Arabidopsis thaliana EMB506 – Ankyrin repeat domain-containing protein EMB506, chloroplastic

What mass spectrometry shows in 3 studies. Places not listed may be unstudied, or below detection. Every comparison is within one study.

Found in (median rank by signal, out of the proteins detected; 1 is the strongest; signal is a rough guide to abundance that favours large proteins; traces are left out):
- seedling | no. 3200 of 5800 (2 studies, 2700 to 3800)

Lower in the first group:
- carbon starvation vs control with carbon, in Arabidopsis thaliana Col-0 plants: 8.9-fold (n=4)
- nitrogen starvation vs control with nitrogen, in Arabidopsis thaliana Col-0 plants: 6.9-fold (n=4)
- nitrogen starvation vs control with nitrogen, in atg5 knockout, in Arabidopsis thaliana plants: 6-fold (n=4)
- carbon starvation vs control with carbon, in atg8 nine-gene mutant, in Arabidopsis thaliana plants: quantified only in atg8 control (n=4)